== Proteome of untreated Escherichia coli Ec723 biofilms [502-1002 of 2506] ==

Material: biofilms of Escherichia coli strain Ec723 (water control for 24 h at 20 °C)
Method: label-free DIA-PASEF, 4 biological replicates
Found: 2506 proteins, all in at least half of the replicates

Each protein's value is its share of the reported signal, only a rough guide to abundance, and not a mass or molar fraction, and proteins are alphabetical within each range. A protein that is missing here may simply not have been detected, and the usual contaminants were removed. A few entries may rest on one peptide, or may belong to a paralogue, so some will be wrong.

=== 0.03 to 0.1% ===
acnA – Aconitate hydratase A
argS – Arginine--tRNA ligase
aroE – Shikimate dehydrogenase (NADP(+))
aroF – Phospho-2-dehydro-3-deoxyheptonate aldolase, Tyr-sensitive
artI – Putative ABC transporter arginine-binding protein 2
asnA – Aspartate--ammonia ligase
astB – N-succinylarginine dihydrolase
cdd – Cytidine deaminase
cheW – Chemotaxis protein CheW
cpdB – 2',3'-cyclic-nucleotide 2'-phosphodiesterase/3'-nucleotidase
cycA – D-serine/D-alanine/glycine transporter
cydB – Cytochrome bd-I ubiquinol oxidase subunit 2
cyoB – Cytochrome bo(3) ubiquinol oxidase subunit 1
cysH – Phosphoadenosine 5'-phosphosulfate reductase
dacA – D-alanyl-D-alanine carboxypeptidase DacA
dadX – Alanine racemase, catabolic
darP – Dual-action ribosomal maturation protein DarP
ddlB – D-alanine--D-alanine ligase B
dksA – RNA polymerase-binding transcription factor DksA
dnaJ – Chaperone protein DnaJ
dsbC – Thiol:disulfide interchange protein DsbC
ecnB – Entericidin B
efeO – Iron uptake system component EfeO
engB – Probable GTP-binding protein EngB
erpA – Iron-sulfur cluster insertion protein ErpA
fabG – 3-oxoacyl-[acyl-carrier-protein] reductase FabG
ffh – Signal recognition particle protein
fic – Probable protein adenylyltransferase Fic
fiu – Catecholate siderophore receptor Fiu
fmt – Methionyl-tRNA formyltransferase
fnr – Fumarate and nitrate reduction regulatory protein
fre – NAD(P)H-flavin reductase
gcvP – Glycine dehydrogenase (decarboxylating)
gldA – Glycerol dehydrogenase
glgA – Glycogen synthase
glnK – Nitrogen regulatory protein GlnK
glpQ – Glycerophosphodiester phosphodiesterase, periplasmic
gltK – Glutamate/aspartate import permease protein GltK
gltL – Glutamate/aspartate import ATP-binding protein GltL
gnsB – Protein GnsB
gor – Glutathione reductase
hemB – Delta-aminolevulinic acid dehydratase
hemY – Protein HemY
hisJ – Histidine-binding periplasmic protein
infA – Translation initiation factor IF-1
ispG – 4-hydroxy-3-methylbut-2-en-1-yl diphosphate synthase (flavodoxin)
kdgR – HTH-type transcriptional regulator KdgR
ldhA – D-lactate dehydrogenase
lptE – LPS-assembly lipoprotein LptE
lpxP – Lipid A biosynthesis palmitoleoyltransferase
maeA – NAD-dependent malic enzyme
malP – Maltodextrin phosphorylase
mdoG – Glucans biosynthesis protein G
melA – Alpha-galactosidase
mlaD – Intermembrane phospholipid transport system binding protein MlaD
moaB – Molybdenum cofactor biosynthesis protein B
mog – Molybdopterin adenylyltransferase
nagD – Ribonucleotide monophosphatase NagD
ndh – Type II NADH:quinone oxidoreductase
nemA – N-ethylmaleimide reductase
nuoA – NADH-quinone oxidoreductase subunit A
nuoB – NADH-quinone oxidoreductase subunit B
nuoF – NADH-quinone oxidoreductase subunit F
obgE – GTPase ObgE/CgtA
ompW – Outer membrane protein W
pal – Peptidoglycan-associated lipoprotein
panC – Pantothenate synthetase
pdxI – Pyridoxine 4-dehydrogenase
pepT – Peptidase T
pflA – Pyruvate formate-lyase 1-activating enzyme
pmbA – Metalloprotease PmbA
pntB – NAD(P) transhydrogenase subunit beta
poxB – Pyruvate dehydrogenase [ubiquinone]
ppiA – Peptidyl-prolyl cis-trans isomerase A
purR – HTH-type transcriptional repressor PurR
pyrF – Orotidine 5'-phosphate decarboxylase
pyrH – Uridylate kinase
queD – 6-carboxy-5,6,7,8-tetrahydropterin synthase
queF – NADPH-dependent 7-cyano-7-deazaguanine reductase
rcnB – Nickel/cobalt homeostasis protein RcnB
rcsF – Outer membrane lipoprotein RcsF
rdgC – Recombination-associated protein RdgC
rhlE – ATP-dependent RNA helicase RhlE
ribC – Riboflavin synthase
rimM – Ribosome maturation factor RimM
rimP – Ribosome maturation factor RimP
rlmG – Ribosomal RNA large subunit methyltransferase G
rlmN – Dual-specificity RNA methyltransferase RlmN
rlpA – Endolytic peptidoglycan transglycosylase RlpA
rnb – Exoribonuclease 2
rnr – Ribonuclease R
rob – Right origin-binding protein
roxA – Ribosomal protein uL16 3-hydroxylase
rpmC – Large ribosomal subunit protein uL29
rsfS – Ribosomal silencing factor RsfS
secA – Protein translocase subunit SecA
secF – Protein translocase subunit SecF
selA – L-seryl-tRNA(Sec) selenium transferase
slyB – Outer membrane lipoprotein SlyB
sodC – Superoxide dismutase [Cu-Zn]
speA – Biosynthetic arginine decarboxylase
sspB – Stringent starvation protein B
tdcF – Putative reactive intermediate deaminase TdcF
thrC – Threonine synthase
tldD – Metalloprotease TldD
tolC – Outer membrane protein TolC
tolQ – Tol-Pal system protein TolQ
tolR – Tol-Pal system protein TolR
trmJ – tRNA (cytidine/uridine-2'-O-)-methyltransferase TrmJ
tyrS – Tyrosine--tRNA ligase
ubiE – Ubiquinone/menaquinone biosynthesis C-methyltransferase UbiE
ushA – Protein UshA
yajG – Uncharacterized lipoprotein YajG
ybeZ – PhoH-like protein
ybgA – Uncharacterized protein YbgA
ybiB – Uncharacterized protein YbiB
ybiT – Probable ATP-binding protein YbiT
ycaR – UPF0434 protein YcaR
ydbK – Probable pyruvate-flavodoxin oxidoreductase
ydcT – Uncharacterized ABC transporter ATP-binding protein YdcT
ydeI – Uncharacterized protein YdeI
yeeZ – Protein YeeZ
yfcF – Glutathione S-transferase YfcF
yfcH – Epimerase family protein YfcH
ygaM – Uncharacterized protein YgaM
ygfB – UPF0149 protein YgfB
yggE – Uncharacterized protein YggE
yggN – Uncharacterized protein YggN
ygiC – Putative acid--amine ligase YgiC
ygiF – Inorganic triphosphatase
yhhX – Uncharacterized oxidoreductase YhhX
yibN – Uncharacterized protein YibN
yiiM – Protein YiiM
yjbD – Uncharacterized protein YjbD
yjdM – Protein YjdM
yjgR – Uncharacterized protein YjgR
ymdB – O-acetyl-ADP-ribose deacetylase
yqfB – N(4)-acetylcytidine amidohydrolase
yqjG – Glutathionyl-hydroquinone reductase YqjG
ytfJ – Uncharacterized protein YtfJ

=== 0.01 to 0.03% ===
acrB – Multidrug efflux pump subunit AcrB
actP – Cation/acetate symporter ActP
add – Adenosine deaminase
agaR – Putative aga operon transcriptional repressor
alaC – Glutamate-pyruvate aminotransferase AlaC
aldA – Lactaldehyde dehydrogenase
amyA – Cytoplasmic alpha-amylase
ansA – L-asparaginase 1
apaG – Protein ApaG
aphA – Class B acid phosphatase
arcB – Aerobic respiration control sensor protein ArcB
argD – Acetylornithine/succinyldiaminopimelate aminotransferase
argE – Acetylornithine deacetylase
argG – Argininosuccinate synthase
aroA – 3-phosphoshikimate 1-carboxyvinyltransferase
aroC – Chorismate synthase
aroD – 3-dehydroquinate dehydratase
aroG – Phospho-2-dehydro-3-deoxyheptonate aldolase, Phe-sensitive
aroH – Phospho-2-dehydro-3-deoxyheptonate aldolase, Trp-sensitive
astA – Arginine N-succinyltransferase
astE – Succinylglutamate desuccinylase
bcsE – Cyclic di-GMP binding protein BcsE
bglA – 6-phospho-beta-glucosidase BglA
bioD2 – ATP-dependent dethiobiotin synthetase BioD 2
btuR – Corrinoid adenosyltransferase
can – Carbonic anhydrase 2
chaB – Putative cation transport regulator ChaB
cmk – Cytidylate kinase
cmoA – Carboxy-S-adenosyl-L-methionine synthase
coaA – Pantothenate kinase
coaD – Phosphopantetheine adenylyltransferase
codA – Cytosine deaminase
corA – Magnesium transport protein CorA
cpxR – Transcriptional regulatory protein CpxR
csgA – Major curlin subunit
csgC – Curli assembly protein CsgC
cspD – Cold shock-like protein CspD
cspI – Cold shock-like protein CspI
csqR – HTH-type transcriptional repressor CsqR
cysB – HTH-type transcriptional regulator CysB
cysG – Siroheme synthase
cysJ – Sulfite reductase [NADPH] flavoprotein alpha-component
cysM – Cysteine synthase B
dadA – D-amino acid dehydrogenase
dapB – 4-hydroxy-tetrahydrodipicolinate reductase
dapE – Succinyl-diaminopimelate desuccinylase
dbpA – ATP-dependent RNA helicase DbpA
dcp – Dipeptidyl carboxypeptidase
dctA – Aerobic C4-dicarboxylate transport protein
dcuA – C4-dicarboxylate transporter DcuA
dcuC – Anaerobic C4-dicarboxylate transporter DcuC
dcyD – D-cysteine desulfhydrase
ddlA – D-alanine--D-alanine ligase A
def – Peptide deformylase
dhaK – PEP-dependent dihydroxyacetone kinase, dihydroxyacetone-binding subunit DhaK
dld – Quinone-dependent D-lactate dehydrogenase
dnaN – Beta sliding clamp
dosC – Diguanylate cyclase DosC
dosP – Oxygen sensor protein DosP
dppD – Dipeptide transport ATP-binding protein DppD
dut – Deoxyuridine 5'-triphosphate nucleotidohydrolase
dxs – 1-deoxy-D-xylulose-5-phosphate synthase
emrA – Multidrug export protein EmrA
era – GTPase Era
fabD – Malonyl CoA-acyl carrier protein transacylase
fabR – HTH-type transcriptional repressor FabR
fabZ – 3-hydroxyacyl-[acyl-carrier-protein] dehydratase FabZ
fadB – Fatty acid oxidation complex subunit alpha
fadD – Long-chain-fatty-acid--CoA ligase
fcl – GDP-L-fucose synthase
fdoG – Formate dehydrogenase-O major subunit
fhuA – Ferrichrome outer membrane transporter/phage receptor
flgE – Flagellar hook protein FlgE
flgL – Flagellar hook-associated protein 3
fliM – Flagellar motor switch protein FliM
fliN – Flagellar motor switch protein FliN
folC – Dihydrofolate synthase/folylpolyglutamate synthase
folE – GTP cyclohydrolase 1
folM – Dihydromonapterin reductase
folP – Dihydropteroate synthase
frmA – S-(hydroxymethyl)glutathione dehydrogenase
ftsA – Cell division protein FtsA
ftsE – Cell division ATP-binding protein FtsE
ftsY – Signal recognition particle receptor FtsY
fumA – Fumarate hydratase class I, aerobic
fumB – Fumarate hydratase class I, anaerobic
fumC – Fumarate hydratase class II
gabD – Succinate-semialdehyde dehydrogenase [NADP(+)] GabD
galK – Galactokinase
garL – 5-keto-4-deoxy-D-glucarate aldolase
garR – 2-hydroxy-3-oxopropionate reductase
gdhA – NADP-specific glutamate dehydrogenase
ghrB – Glyoxylate/hydroxypyruvate reductase B
glgB – 1,4-alpha-glucan branching enzyme GlgB
glgC – Glucose-1-phosphate adenylyltransferase
glgP – Glycogen phosphorylase
glk – Glucokinase
glmM – Phosphoglucosamine mutase
glnP – Glutamine transport system permease protein GlnP
glnS – Glutamine--tRNA ligase
gloB – Hydroxyacylglutathione hydrolase GloB
gloC – Hydroxyacylglutathione hydrolase GloC
glpA – Anaerobic glycerol-3-phosphate dehydrogenase subunit A
glpX – Fructose-1,6-bisphosphatase 1 class 2
gltB – Glutamate synthase [NADPH] large chain
gltD – Glutamate synthase [NADPH] small chain
glyQ – Glycine--tRNA ligase alpha subunit
gpsA – Glycerol-3-phosphate dehydrogenase [NAD(P)+]
gshA – Glutamate--cysteine ligase
gsiB – Glutathione-binding protein GsiB
gss – Bifunctional glutathionylspermidine synthetase/amidase
gstA – Glutathione S-transferase GstA
guaC – GMP reductase
hcp – Hydroxylamine reductase
hemC – Porphobilinogen deaminase
hemH – Ferrochelatase
hflX – GTPase HflX
hisD – Histidinol dehydrogenase
hisI – Histidine biosynthesis bifunctional protein HisIE
hslO – 33 kDa chaperonin
hslV – ATP-dependent protease subunit HslV
htpX – Protease HtpX
hupB – DNA-binding protein HU-beta
hxpB – Hexitol phosphatase B
hyaB – Hydrogenase-1 large chain
hybC – Hydrogenase-2 large chain
hycE – Formate hydrogenlyase subunit 5
hypB – Hydrogenase maturation factor HypB
ilvE – Branched-chain-amino-acid aminotransferase
ispF – 2-C-methyl-D-erythritol 2,4-cyclodiphosphate synthase
ispH – 4-hydroxy-3-methylbut-2-enyl diphosphate reductase
ispU – Ditrans,polycis-undecaprenyl-diphosphate synthase ((2E,6E)-farnesyl-diphosphate specific)
ivy – Inhibitor of vertebrate lysozyme
ligA – DNA ligase
lipA – Lipoyl synthase
livJ – Leu/Ile/Val-binding protein
loiP – Metalloprotease LoiP
lpoA – Penicillin-binding protein activator LpoA
lpoB – Penicillin-binding protein activator LpoB
lptB – Lipopolysaccharide export system ATP-binding protein LptB
lptD – LPS-assembly protein LptD
lpxD – UDP-3-O-(3-hydroxymyristoyl)glucosamine N-acyltransferase
lpxM – Lipid A biosynthesis myristoyltransferase
ltaE – Low specificity L-threonine aldolase
mak – Fructokinase
malK – Maltose/maltodextrin import ATP-binding protein MalK
malM – Maltose operon periplasmic protein
manY – PTS system mannose-specific EIIC component
mdoD – Glucans biosynthesis protein D
miaB – tRNA-2-methylthio-N(6)-dimethylallyladenosine synthase
minE – Cell division topological specificity factor
mipA – MltA-interacting protein
mlaA – Intermembrane phospholipid transport system lipoprotein MlaA
mnmA – tRNA-specific 2-thiouridylase MnmA
mnmE – tRNA modification GTPase MnmE
mnmG – tRNA uridine 5-carboxymethylaminomethyl modification enzyme MnmG
modE – DNA-binding transcriptional dual regulator ModE
moeA – Molybdopterin molybdenumtransferase
mppA – Periplasmic murein peptide-binding protein MppA
mrcB – Penicillin-binding protein 1B
mreC – Cell shape-determining protein MreC
mrp – Iron-sulfur cluster carrier protein
msbA – ATP-dependent lipid A-core flippase
mscL – Large-conductance mechanosensitive channel
mscS – Small-conductance mechanosensitive channel
msrA – Peptide methionine sulfoxide reductase MsrA
msrC – Free methionine-R-sulfoxide reductase
msyB – Acidic protein MsyB
mtfA – Mlc titration factor A
mtnN – 5'-methylthioadenosine/S-adenosylhomocysteine nucleosidase
murC – UDP-N-acetylmuramate--L-alanine ligase
murD – UDP-N-acetylmuramoylalanine--D-glutamate ligase
nadC – Nicotinate-nucleotide pyrophosphorylase [carboxylating]
nagB – Glucosamine-6-phosphate deaminase
nagC – DNA-binding transcriptional dual regulator NagC
nagK – N-acetyl-D-glucosamine kinase
nagZ – Beta-hexosaminidase
narG – Respiratory nitrate reductase 1 alpha chain
narH – Respiratory nitrate reductase 1 beta chain
nfrA – Bacteriophage adsorption protein A
nfsB – Oxygen-insensitive NAD(P)H nitroreductase
nirB – Nitrite reductase (NADH) large subunit
nirD – Nitrite reductase (NADH) small subunit
nlpD – Murein hydrolase activator NlpD
nlpI – Lipoprotein NlpI
nrdR – Transcriptional repressor NrdR
nuoE – NADH-quinone oxidoreductase subunit E
nupC – Nucleoside permease NupC
oppD – Oligopeptide transport ATP-binding protein OppD
oppF – Oligopeptide transport ATP-binding protein OppF
orn – Oligoribonuclease
otsA – Trehalose-6-phosphate synthase
panD – Aspartate 1-decarboxylase
pdxJ – Pyridoxine 5'-phosphate synthase
pepA – Cytosol aminopeptidase
pepE – Peptidase E
pepP – Xaa-Pro aminopeptidase
pheA – Bifunctional chorismate mutase/prephenate dehydratase
phrB – Deoxyribodipyrimidine photo-lyase
pitA – Low-affinity inorganic phosphate transporter PitA
plsB – Glycerol-3-phosphate acyltransferase
plsC – 1-acyl-sn-glycerol-3-phosphate acyltransferase
pntA – NAD(P) transhydrogenase subunit alpha
potD – Spermidine/putrescine-binding periplasmic protein
potF – Putrescine-binding periplasmic protein PotF
ppiC – Peptidyl-prolyl cis-trans isomerase C
ppk – Polyphosphate kinase
ppnN – Pyrimidine/purine nucleotide 5'-monophosphate nucleosidase
ppx – Exopolyphosphatase
pqiB – Intermembrane transport protein PqiB
prkB – Probable phosphoribulokinase
prmA – Ribosomal protein L11 methyltransferase
proA – Gamma-glutamyl phosphate reductase
proB – Glutamate 5-kinase
proC – Pyrroline-5-carboxylate reductase
prpB – 2-methylisocitrate lyase
prpD – 2-methylcitrate dehydratase
pssA – CDP-diacylglycerol--serine O-phosphatidyltransferase PssA
ptsN – Nitrogen regulatory protein
qmcA – Protein QmcA
queE – 7-carboxy-7-deazaguanine synthase
rapA – RNA polymerase-associated protein RapA
recR – Recombination protein RecR
relA – GTP pyrophosphokinase
ribD – Riboflavin biosynthesis protein RibD
ribE – 6,7-dimethyl-8-ribityllumazine synthase
ribF – Bifunctional riboflavin kinase/FMN adenylyltransferase
rimO – Ribosomal protein uS12 methylthiotransferase RimO
rlmB – 23S rRNA (guanosine-2'-O-)-methyltransferase RlmB
rlmE – Ribosomal RNA large subunit methyltransferase E
rlmJ – Ribosomal RNA large subunit methyltransferase J
rlmL – Ribosomal RNA large subunit methyltransferase K/L
rluD – Ribosomal large subunit pseudouridine synthase D
rnc – Ribonuclease 3
rng – Ribonuclease G
rnpA – Ribonuclease P protein component
rpe – Ribulose-phosphate 3-epimerase
rpoZ – DNA-directed RNA polymerase subunit omega
rsd – Regulator of sigma D
rseB – Sigma-E factor regulatory protein RseB
rsgA – Small ribosomal subunit biogenesis GTPase RsgA
rsmA – Ribosomal RNA small subunit methyltransferase A
rsmF – Ribosomal RNA small subunit methyltransferase F
rsmH – Ribosomal RNA small subunit methyltransferase H
rsuA – Ribosomal small subunit pseudouridine synthase A
secG – Protein-export membrane protein SecG
secY – Protein translocase subunit SecY
selD – Selenide, water dikinase
serB – Phosphoserine phosphatase
slyA – Transcriptional regulator SlyA
smpB – SsrA-binding protein
sohB – Probable protease SohB
speB – Agmatinase
speD – S-adenosylmethionine decarboxylase proenzyme
spoT – Bifunctional (p)ppGpp synthase/hydrolase SpoT
sseA – 3-mercaptopyruvate sulfurtransferase
sufC – Probable ATP-dependent transporter SufC
tam – Trans-aconitate 2-methyltransferase
tar – Methyl-accepting chemotaxis protein II
tas – Protein tas
tcyP – L-cystine transporter TcyP
tehB – Tellurite methyltransferase
tesA – Thioesterase 1/protease 1/lysophospholipase L1
tesB – Acyl-CoA thioesterase 2
tgt – Queuine tRNA-ribosyltransferase
thiI – tRNA sulfurtransferase
thrA – Bifunctional aspartokinase/homoserine dehydrogenase 1
treA – Periplasmic trehalase
trpA – Tryptophan synthase alpha chain
truB – tRNA pseudouridine synthase B
truD – tRNA pseudouridine synthase D
tsaC – Threonylcarbamoyl-AMP synthase
tsaD – tRNA N6-adenosine threonylcarbamoyltransferase
tsx – Nucleoside-specific channel-forming protein Tsx
ubiF – 3-demethoxyubiquinol 3-hydroxylase
ucpA – Oxidoreductase UcpA
udk – Uridine kinase
uup – ATP-binding protein Uup
uvrA – UvrABC system protein A
uvrY – Response regulator UvrY
uxaC – Uronate isomerase
uxuA – Mannonate dehydratase
waaF – Lipopolysaccharide heptosyltransferase 2
waaG – Lipopolysaccharide glucosyltransferase WaaG
waaJ – Lipopolysaccharide 1,2-glucosyltransferase
wecE – dTDP-4-amino-4,6-dideoxygalactose transaminase
wecG – UDP-N-acetyl-D-mannosaminuronic acid transferase
wzzB – Chain length determinant protein
wzzE – ECA polysaccharide chain length modulation protein
yaaA – DNA-binding and peroxide stress resistance protein YaaA
yaeQ – Uncharacterized protein YaeQ
yagU – Inner membrane protein YagU
yaiA – Uncharacterized protein YaiA
yaiL – Uncharacterized protein YaiL
yajL – Protein/nucleic acid deglycase 3
ybaB – Nucleoid-associated protein YbaB
ybaK – Cys-tRNA(Pro)/Cys-tRNA(Cys) deacylase YbaK
ybbO – Uncharacterized oxidoreductase YbbO
ybcJ – Putative RNA-binding protein YbcJ
ybeL – Uncharacterized protein YbeL
ybiS – Probable L,D-transpeptidase YbiS
ybiU – Uncharacterized protein YbiU
ycdY – Chaperone protein YcdY
yceH – UPF0502 protein YceH
yceM – Putative oxidoreductase YceM
ycfH – Uncharacterized metal-dependent hydrolase YcfH
ycgB – Uncharacterized protein YcgB
yciE – Protein YciE
ydcH – Uncharacterized protein YdcH
ydcJ – 2-oxoadipate dioxygenase/decarboxylase
ydcY – Uncharacterized protein YdcY
ydfZ – Putative selenoprotein YdfZ
ydiJ – D-2-hydroxyglutarate dehydrogenase
ydiZ – Uncharacterized protein YdiZ
ydjY – Uncharacterized protein YdjY
yeaH – UPF0229 protein YeaH
yeaY – Uncharacterized lipoprotein YeaY
yebC – Probable transcriptional regulatory protein YebC
yebV – Uncharacterized protein YebV
yedP – Mannosyl-3-phosphoglycerate phosphatase
yeeN – Probable transcriptional regulatory protein YeeN
yegP – UPF0339 protein YegP
yegS – Lipid kinase YegS
yehS – Uncharacterized protein YehS
yehZ – Glycine betaine-binding protein YehZ
yeiP – Elongation factor P-like protein
yejF – Uncharacterized ABC transporter ATP-binding protein YejF
yfbR – 5'-deoxynucleotidase YfbR
yfbU – UPF0304 protein YfbU
yfcD – Uncharacterized Nudix hydrolase YfcD
yfcG – Disulfide-bond oxidoreductase YfcG
yfeY – Uncharacterized protein YfeY
yfhM – Alpha-2-macroglobulin
yfiH – Purine nucleoside phosphorylase YfiH
ygfF – Uncharacterized oxidoreductase YgfF
ygfZ – tRNA-modifying protein YgfZ
yggL – Uncharacterized protein YggL
yghA – Uncharacterized oxidoreductase YghA
yghU – Disulfide-bond oxidoreductase YghU
ygiM – Uncharacterized protein YgiM
ygiN – Probable quinol monooxygenase YgiN
ygiQ – UPF0313 protein YgiQ
yhbO – Protein/nucleic acid deglycase 2
yhbS – Uncharacterized N-acetyltransferase YhbS
yhbW – Luciferase-like monooxygenase
yheO – Uncharacterized protein YheO
yhhW – Quercetin 2,3-dioxygenase
yhjG – AsmA family protein YhjG
yhjJ – Protein YhjJ
yibL – Uncharacterized protein YibL
yidC – Membrane protein insertase YidC
yieP – Uncharacterized HTH-type transcriptional regulator YieP
yihX – Alpha-D-glucose 1-phosphate phosphatase YihX
yjaG – Uncharacterized protein YjaG
yjdJ – Uncharacterized protein YjdJ
yjgM – Uncharacterized N-acetyltransferase YjgM
yobA – Protein YobA
ypfH – Esterase YpfH
yqjK – Uncharacterized protein YqjK
ytfB – Cell division protein YtfB
znuA – High-affinity zinc uptake system protein ZnuA